## SCO3196 Fructose-specific permease in Streptomyces coelicolor

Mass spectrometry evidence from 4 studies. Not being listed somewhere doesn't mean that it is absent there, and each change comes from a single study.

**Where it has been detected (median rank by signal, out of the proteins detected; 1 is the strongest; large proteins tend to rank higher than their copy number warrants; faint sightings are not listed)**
cultured cells | no. 300 of 1800 (3 studies, 230 to 720)

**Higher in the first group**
wblC deletion vs wild type, both treated with tetracycline — 70S ribosome fractions from Streptomyces coelicolor A3(2) wblC deletion mutant cells vs 70S ribosome fractions from wild-type Streptomyces coelicolor A3(2) cells — 1.6× (n=4)

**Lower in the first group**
65 h vs 33 h after inoculation (after vs before phosphate depletion) — mycelium of Streptomyces coelicolor M1152 from batch fermentations — 2× (n=3)
strain 2H1I vs wild type — Streptomyces coelicolor colonies grown on SFM agar — 2× (n=3)
strain 9H1A vs wild type — Streptomyces coelicolor colonies grown on SFM agar — 3.7× (n=3)
strain 9H1B vs wild type — Streptomyces coelicolor colonies grown on SFM agar — 1.5× (n=3)
tetracycline (0.25 µg/ml, 2 h) vs untreated, in wild type — 70S ribosome fractions from wild-type Streptomyces coelicolor A3(2) cells — 2.2× (n=4)